== EGM_08252 RING-type domain-containing protein in Macaca fascicularis ==

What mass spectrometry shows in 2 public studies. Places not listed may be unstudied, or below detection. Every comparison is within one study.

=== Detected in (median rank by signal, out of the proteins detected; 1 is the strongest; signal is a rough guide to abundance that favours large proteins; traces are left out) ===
  spinal cord  no. 1600 of 5200 (1 study)
  liver  no. 1800 of 4300 (1 study)
  cerebral cortex  no. 2700 of 5300 (1 study)